vih, Ubiquitin-conjugating enzyme E2 C, Drosophila melanogaster

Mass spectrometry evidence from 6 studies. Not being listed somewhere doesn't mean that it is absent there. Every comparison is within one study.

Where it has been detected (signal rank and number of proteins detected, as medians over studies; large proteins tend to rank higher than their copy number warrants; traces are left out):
- preblastoderm embryo extract [no. 400 of 2500 (1 study)]
- embryo [no. 890 of 1600 (1 study)]
- S2R+ cells [no. 1700 of 4200 (1 study)]
- testis [no. 2600 of 5700 (1 study)]
- prepupa [no. 3400 of 6900 (1 study)]
- larva [no. 3500 of 5000 (1 study)]

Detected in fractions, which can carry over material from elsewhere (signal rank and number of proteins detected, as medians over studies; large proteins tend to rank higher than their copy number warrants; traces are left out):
- L2-4 cells, cytoplasm [no. 770 of 3300 (1 study)]